**Proteome of human SW1710 urothelial carcinoma cells (vector-only control) (1 to 194 of 2529)**

SW1710 is a human bladder urothelial carcinoma cell line with largely mesenchymal morphology. The cells carry an empty lentiviral vector and were the control for HDAC5 overexpression. Whole-cell lysates were analysed by label-free mass spectrometry.

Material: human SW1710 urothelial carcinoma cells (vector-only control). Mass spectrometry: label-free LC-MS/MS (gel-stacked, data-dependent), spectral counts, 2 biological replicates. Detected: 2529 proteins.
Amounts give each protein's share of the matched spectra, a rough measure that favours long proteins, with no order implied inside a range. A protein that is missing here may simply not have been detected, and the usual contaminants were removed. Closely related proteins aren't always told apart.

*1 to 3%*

| symbol | name |
| --- | --- |
| PLEC | Plectin |

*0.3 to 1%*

| gene | description |
| --- | --- |
| ACTG1 | Actin, cytoplasmic 2 |
| AHNAK | Neuroblast differentiation-associated protein AHNAK |
| CLTC | Clathrin heavy chain 1 |
| DYNC1H1 | Cytoplasmic dynein 1 heavy chain 1 |
| FASN | Fatty acid synthase |
| FLNA | Filamin-A |
| FN1 | Fibronectin |
| HSP90AA1 | Heat shock protein HSP 90-alpha |
| HSPD1 | 60 kDa heat shock protein, mitochondrial |
| MYH9 | Myosin-9 |
| PKM | Pyruvate kinase PKM |
| PRKDC | DNA-dependent protein kinase catalytic subunit |
| SPTAN1 | Spectrin alpha chain, non-erythrocytic 1 |
| SPTBN1 | Spectrin beta chain, non-erythrocytic 1 |
| TUBA1B | Tubulin alpha-1B chain |
| VIM | Vimentin |

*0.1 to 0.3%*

| gene | protein name |
| --- | --- |
| ACADVL | Very long-chain specific acyl-CoA dehydrogenase, mitochondrial |
| ACLY | ATP-citrate synthase |
| ACO2 | Aconitate hydratase, mitochondrial |
| ACTN1 | Alpha-actinin-1 |
| ACTN4 | Alpha-actinin-4 |
| AGRN | Agrin |
| AKR1B1 | Aldo-keto reductase family 1 member B1 |
| ALDH18A1 | Delta-1-pyrroline-5-carboxylate synthase |
| ALDOA | Fructose-bisphosphate aldolase A |
| ANXA1 | Annexin A1 |
| ANXA2 | Annexin A2 |
| ANXA5 | Annexin A5 |
| ATIC | Bifunctional purine biosynthesis protein ATIC |
| ATP1A1 | Sodium/potassium-transporting ATPase subunit alpha-1 |
| ATP5F1A | ATP synthase F(1) complex subunit alpha, mitochondrial |
| ATP5F1B | ATP synthase F(1) complex subunit beta, mitochondrial |
| CAD | Multifunctional protein CAD |
| CALR | Calreticulin |
| CAND1 | Cullin-associated NEDD8-dissociated protein 1 |
| CANX | Calnexin |
| CCT2 | T-complex protein 1 subunit beta |
| CCT3 | T-complex protein 1 subunit gamma |
| CCT5 | T-complex protein 1 subunit epsilon |
| CCT6A | T-complex protein 1 subunit zeta |
| CCT7 | T-complex protein 1 subunit eta |
| CCT8 | T-complex protein 1 subunit theta |
| CKAP4 | Cytoskeleton-associated protein 4 |
| CNDP2 | Cytosolic non-specific dipeptidase |
| COPA | Coatomer subunit alpha |
| COPG1 | Coatomer subunit gamma-1 |
| CSE1L | Exportin-2 |
| CTNND1 | Catenin delta-1 |
| CTSD | Cathepsin D |
| DDB1 | DNA damage-binding protein 1 |
| DDX3X | ATP-dependent RNA helicase DDX3X |
| DDX5 | Probable ATP-dependent RNA helicase DDX5 |
| DHX9 | ATP-dependent RNA helicase A |
| DPP4 | Dipeptidyl peptidase 4 |
| EEF1A1 | Elongation factor 1-alpha 1 |
| EEF1G | Elongation factor 1-gamma |
| EEF2 | Elongation factor 2 |
| EFTUD2 | 116 kDa U5 small nuclear ribonucleoprotein component |
| EGFR | Epidermal growth factor receptor |
| EIF3A | Eukaryotic translation initiation factor 3 subunit A |
| EIF3B | Eukaryotic translation initiation factor 3 subunit B |
| EIF3L | Eukaryotic translation initiation factor 3 subunit L |
| EIF4A1 | Eukaryotic initiation factor 4A-I |
| EIF4G1 | Eukaryotic translation initiation factor 4 gamma 1 |
| ENO1 | Alpha-enolase |
| EPRS1 | Bifunctional glutamate/proline--tRNA ligase |
| ESYT1 | Extended synaptotagmin-1 |
| FLNB | Filamin-B |
| GANAB | Neutral alpha-glucosidase AB |
| GAPDH | Glyceraldehyde-3-phosphate dehydrogenase |
| GCN1 | Stalled ribosome sensor GCN1 |
| GLS | Glutaminase kidney isoform, mitochondrial |
| GNAI2 | Guanine nucleotide-binding protein G(i) subunit alpha-2 |
| GOT2 | Aspartate aminotransferase, mitochondrial |
| GSTP1 | Glutathione S-transferase P |
| GTF2I | General transcription factor II-I |
| H2BC5 | Histone H2B type 1-D |
| H4C1 | Histone H4 |
| HADHA | Trifunctional enzyme subunit alpha, mitochondrial |
| HDLBP | Vigilin |
| HK1 | Hexokinase-1 |
| HNRNPA1 | Heterogeneous nuclear ribonucleoprotein A1 |
| HNRNPA2B1 | Heterogeneous nuclear ribonucleoproteins A2/B1 |
| HNRNPC | Heterogeneous nuclear ribonucleoproteins C1/C2 |
| HNRNPD | Heterogeneous nuclear ribonucleoprotein D0 |
| HNRNPK | Heterogeneous nuclear ribonucleoprotein K |
| HNRNPU | Heterogeneous nuclear ribonucleoprotein U |
| HSP90AB1 | Heat shock protein HSP 90-beta |
| HSP90B1 | Endoplasmin |
| HSPA1A | Heat shock 70 kDa protein 1A |
| HSPA4 | Heat shock 70 kDa protein 4 |
| HSPA5 | Endoplasmic reticulum chaperone BiP |
| HSPA8 | Heat shock cognate 71 kDa protein |
| HSPA9 | Stress-70 protein, mitochondrial |
| HSPB1 | Heat shock protein beta-1 |
| HYOU1 | Hypoxia up-regulated protein 1 |
| ILF3 | Interleukin enhancer-binding factor 3 |
| IMMT | MICOS complex subunit MIC60 |
| IQGAP1 | Ras GTPase-activating-like protein IQGAP1 |
| KPNB1 | Importin subunit beta-1 |
| KRT8 | Keratin, type II cytoskeletal 8 |
| LAMB1 | Laminin subunit beta-1 |
| LDHA | L-lactate dehydrogenase A chain |
| LDHB | L-lactate dehydrogenase B chain |
| LMNA | Prelamin-A/C |
| LMNB1 | Lamin-B1 |
| LRPPRC | Leucine-rich PPR motif-containing protein, mitochondrial |
| MACF1 | Microtubule-actin cross-linking factor 1, isoforms 1/2/3/4/5 |
| MARS1 | Methionine--tRNA ligase, cytoplasmic |
| MATR3 | Matrin-3 |
| MCM3 | DNA replication licensing factor MCM3 |
| MCM6 | DNA replication licensing factor MCM6 |
| MDH2 | Malate dehydrogenase, mitochondrial |
| MSN | Moesin |
| MVP | Major vault protein |
| MYO1C | Unconventional myosin-Ic |
| MYOF | Myoferlin |
| NCL | Nucleolin |
| NUMA1 | Nuclear mitotic apparatus protein 1 |
| NUP205 | Nuclear pore complex protein Nup205 |
| P4HB | Protein disulfide-isomerase |
| PABPC1 | Polyadenylate-binding protein 1 |
| PDIA3 | Protein disulfide-isomerase A3 |
| PDIA4 | Protein disulfide-isomerase A4 |
| PFKP | ATP-dependent 6-phosphofructokinase, platelet type |
| PFN1 | Profilin-1 |
| PGK1 | Phosphoglycerate kinase 1 |
| PHB1 | Prohibitin 1 |
| PHB2 | Prohibitin-2 |
| PLXNB2 | Plexin-B2 |
| PPIA | Peptidyl-prolyl cis-trans isomerase A |
| PPP1CA | Serine/threonine-protein phosphatase PP1-alpha catalytic subunit |
| PRMT1 | Protein arginine N-methyltransferase 1 |
| PRPF8 | Pre-mRNA-processing-splicing factor 8 |
| PYGB | Glycogen phosphorylase, brain form |
| RACK1 | Small ribosomal subunit protein RACK1 |
| RANBP2 | E3 SUMO-protein ligase RanBP2 |
| RARS1 | Arginine--tRNA ligase, cytoplasmic |
| RPN1 | Dolichyl-diphosphooligosaccharide--protein glycosyltransferase subunit 1 |
| RPS3 | Small ribosomal subunit protein uS3 |
| RRBP1 | Ribosome-binding protein 1 |
| SERPINH1 | Serpin H1 |
| SF3B1 | Splicing factor 3B subunit 1 |
| SF3B3 | Splicing factor 3B subunit 3 |
| SHMT2 | Serine hydroxymethyltransferase, mitochondrial |
| SLC25A5 | ADP/ATP translocase 2 |
| SND1 | Staphylococcal nuclease domain-containing protein 1 |
| SNRNP200 | U5 small nuclear ribonucleoprotein 200 kDa helicase |
| SQOR | Sulfide:quinone oxidoreductase, mitochondrial |
| STAT1 | Signal transducer and activator of transcription 1-alpha/beta |
| SYNE2 | Nesprin-2 |
| TCP1 | T-complex protein 1 subunit alpha |
| TFRC | Transferrin receptor protein 1 |
| TKT | Transketolase |
| TLN1 | Talin-1 |
| TMPO | Lamina-associated polypeptide 2, isoform alpha |
| TPI1 | Triosephosphate isomerase |
| TPR | Nucleoprotein TPR |
| TRIM28 | Transcription intermediary factor 1-beta |
| TUBB | Tubulin beta chain |
| TUFM | Elongation factor Tu, mitochondrial |
| UBA1 | Ubiquitin-like modifier-activating enzyme 1 |
| UGGT1 | UDP-glucose:glycoprotein glucosyltransferase 1 |
| UTRN | Utrophin |
| VARS1 | Valine--tRNA ligase |
| VCAM1 | Vascular cell adhesion protein 1 |
| VCL | Vinculin |
| VCP | Transitional endoplasmic reticulum ATPase |
| VDAC1 | Non-selective voltage-gated ion channel VDAC1 |
| VDAC2 | Non-selective voltage-gated ion channel VDAC2 |
| VPS35 | Vacuolar protein sorting-associated protein 35 |
| XPO1 | Exportin-1 |
| XRCC5 | X-ray repair cross-complementing protein 5 |
| XRCC6 | X-ray repair cross-complementing protein 6 |

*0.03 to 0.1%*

| gene | name |
| --- | --- |
| AARS1 | Alanine--tRNA ligase, cytoplasmic |
| CORO1C | Coronin-1C |
| DDX1 | ATP-dependent RNA helicase DDX1 |
| EEA1 | Early endosome antigen 1 |
| EIF3C | Eukaryotic translation initiation factor 3 subunit C |
| GDI2 | Rab GDP dissociation inhibitor beta |
| HNRNPA3 | Heterogeneous nuclear ribonucleoprotein A3 |
| ILF2 | Interleukin enhancer-binding factor 2 |
| ITGAV | Integrin alpha-V |
| JUP | Junction plakoglobin |
| KHSRP | Far upstream element-binding protein 2 |
| PRDX1 | Peroxiredoxin-1 |
| PSMD2 | 26S proteasome non-ATPase regulatory subunit 2 |
| QARS1 | Glutamine--tRNA ligase |
| RUVBL1 | RuvB-like 1 |
| SMC3 | Structural maintenance of chromosomes protein 3 |
| SYNCRIP | Heterogeneous nuclear ribonucleoprotein Q |
| TRAP1 | Heat shock protein 75 kDa, mitochondrial |
| UFL1 | E3 UFM1-protein ligase 1 |

Vimentin and fibronectin sit near the top, reflecting the mesenchymal character of this line. STAT1 is also unusually prominent.